**Pseudomonas aeruginosa PA5007 – Lipopolysaccharide kinase [Q9HUF8]**

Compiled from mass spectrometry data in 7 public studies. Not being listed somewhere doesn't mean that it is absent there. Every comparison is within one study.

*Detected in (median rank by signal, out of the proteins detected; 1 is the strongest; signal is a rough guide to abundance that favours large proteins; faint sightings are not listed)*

• cultured cells (Pseudomonas aeruginosa with Pseudomonas phage WCHPA-P1); #1400 of 3400 (1 study)
• cultured cells; #2100 of 3500 (6 studies, 890 to 2700)
• cultured cells (Pseudomonas aeruginosa with Pseudomonas phage phiKZ); #2200 of 3300 (1 study)

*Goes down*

• Pseudomonas aeruginosa clinical isolate LESB58 grown in cation-adjusted Mueller-Hinton broth | hydrogen peroxide (2 h) vs untreated 2 h control | 1.9-fold (n=4)